**ghrB – 2-ketoaldonate reductase / hydroxypyruvate/glyoxylate reductase in Pseudomonas putida**

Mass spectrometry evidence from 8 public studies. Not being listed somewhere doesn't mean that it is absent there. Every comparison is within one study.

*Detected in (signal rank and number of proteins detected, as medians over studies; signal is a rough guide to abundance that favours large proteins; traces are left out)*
* cultured cells | rank 850 of 2100 (8 studies, middle half 700 to 1100)

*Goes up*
* p-coumarate added to D-alanine and L-malate vs D-alanine and L-malate alone [engineered Pseudomonas putida KT2440 strain grown in M9 minimal medium]: 4.4x (n=3)
* isoprenol vs no isoprenol [Pseudomonas putida KT2440 strain HGL0496 cultured in M9 glucose medium]: 2.2x (n=3)
* isoprenol vs no isoprenol [Pseudomonas putida KT2440 strain HGL0500 cultured in M9 glucose medium]: 1.9x (n=3)
* isoprenol vs no isoprenol [Pseudomonas putida KT2440 strain HGL0638 cultured in M9 glucose medium]: 1.7x (n=3)
* isoprenol vs no isoprenol [Pseudomonas putida KT2440 strain HGL0640 cultured in M9 glucose medium]: 2.5x (n=3)
* 30 mM NaF vs no NaF in PP_3125 deletion [Pseudomonas putida KT2440 cells in early exponential growth]: 2.3x (n=3)
* 0.2 mM NaF vs no NaF in crcB deletion [Pseudomonas putida KT2440 cells in early exponential growth]: 2.4x (n=3)

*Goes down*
* CRISPRi PP_0368+PP_0437 vs control strain [Pseudomonas putida KT2440 CRISPRi strains engineered for isoprenol production]: 1.6x (n=3)
* CRISPRi PP_0368+PP_0751+PP_0812 vs control strain [Pseudomonas putida KT2440 CRISPRi strains engineered for isoprenol production]: 1.6x (n=3)
* CRISPRi PP_0368+PP_0751+PP_0813 vs control strain [Pseudomonas putida KT2440 CRISPRi strains engineered for isoprenol production]: 1.8x (n=3)
* CRISPRi PP_0368+PP_0751+PP_4189 vs control strain [Pseudomonas putida KT2440 CRISPRi strains engineered for isoprenol production]: 1.6x (n=3); this study has 2 more such comparisons